**YBR225W – Uncharacterized protein YBR225W in Saccharomyces cerevisiae**

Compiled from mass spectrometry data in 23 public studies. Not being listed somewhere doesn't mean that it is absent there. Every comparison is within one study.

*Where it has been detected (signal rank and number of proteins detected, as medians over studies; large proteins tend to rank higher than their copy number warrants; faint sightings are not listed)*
* cultured cells: rank 2300 of 3900 (16 studies, middle half 1800 to 2600)

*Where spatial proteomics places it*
* cytosol: yeast cells

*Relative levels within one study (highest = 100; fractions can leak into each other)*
* fractions of cultured cells: ER membranes, Rtn1 immunoisolation 100, carbonate-washed membranes 65, crude membranes 64, whole 47

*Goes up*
* wild-type Saccharomyces cerevisiae cells grown in SCD medium; tunicamycin (4 h) vs untreated: 5.9x (n=4)
* wild-type Saccharomyces cerevisiae cells grown in SCD medium; rpn4 deletion vs wild type, both untreated: 2.4x (n=4)
* wild-type Saccharomyces cerevisiae cells grown in SCD medium; tunicamycin (4 h) vs untreated, in rpn4 deletion cells: 2.3x (n=4)
* whole-cell homogenate of Saccharomyces cerevisiae (strain SSY122) cells grown in SCD medium; 2 ug/ml tunicamycin (3 h) vs untreated: quantified only in tunicamycin (n=3)
* Saccharomyces cerevisiae cells; ethanol vs glucose as carbon source, wild type: 2.4x (n=4)

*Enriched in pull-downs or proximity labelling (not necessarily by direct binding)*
* anti-HA pull-downs from Saccharomyces cerevisiae cell lysates; HA-PUB1 WT pull-down vs background control pull-down: 6.2x (n=5)
* anti-HA pull-downs from Saccharomyces cerevisiae cell lysates; HA-PUB1 mutant N pull-down vs background control pull-down: 3.7x (n=5)

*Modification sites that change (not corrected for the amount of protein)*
* S108 phosphorylation (P38321): Saccharomyces cerevisiae BY4741 cells; starvation vs exponential growth: 1.9x higher (n=2)
* S156 phosphorylation (P38321): Saccharomyces cerevisiae cells grown in synthetic dextrose complete medium; rim15 deletion vs wild type, both treated with rapamycin for 1 h: 3.6x lower (n=3)
* S20 phosphorylation (P38321): Saccharomyces cerevisiae wild-type cells grown in synthetic dextrose complete medium; nitrogen starvation vs exponential growth, wild type: 14x higher (n=6)
* S359 phosphorylation (P38321): Saccharomyces cerevisiae cells grown in synthetic dextrose complete medium; rim15 deletion vs wild type, both treated with rapamycin for 1 h: 3.3x lower (n=3)
* S359 phosphorylation (P38321): Saccharomyces cerevisiae BY4741 cells; starvation vs exponential growth: 2.6x higher (n=2)
* S531 phosphorylation (P38321): Saccharomyces cerevisiae cells grown in SD medium; 8 days of starvation vs exponential growth, both untreated: 2.6x higher (n=3)
* S533 phosphorylation (P38321): Saccharomyces cerevisiae cells grown in synthetic dextrose complete medium; rapamycin for 1 h vs untreated, in npr1 deletion cells: 2.4x higher (n=3)
* S533 phosphorylation (P38321): Saccharomyces cerevisiae cells grown in SD medium; PKA inhibitor vs untreated, in exponential growth: 1.9x higher (n=3)
* S533 phosphorylation (P38321): Saccharomyces cerevisiae cells grown in SD medium; 8 days of starvation vs exponential growth, both untreated: 1.8x lower (n=3)
* S533 phosphorylation (P38321): Saccharomyces cerevisiae cells grown in SD medium; heat shock vs exponential growth, both untreated: 3.9x lower (n=3)
* S533 phosphorylation (P38321): Saccharomyces cerevisiae wild-type cells grown in synthetic dextrose complete medium; nitrogen starvation vs exponential growth, wild type: 2.7x higher (n=6)
* S536 phosphorylation (P38321): Saccharomyces cerevisiae wild-type cells grown in synthetic dextrose complete medium; nitrogen starvation vs exponential growth, wild type: 2.2x higher (n=6)
* S599 phosphorylation (P38321): Saccharomyces cerevisiae wild-type cells grown in synthetic dextrose complete medium; nitrogen starvation vs exponential growth, wild type: 1.5x higher (n=6)
* T146 phosphorylation (P38321): Saccharomyces cerevisiae cells grown in synthetic dextrose complete medium; rapamycin for 1 h vs untreated, in npr1 deletion cells: 1.8x higher (n=3)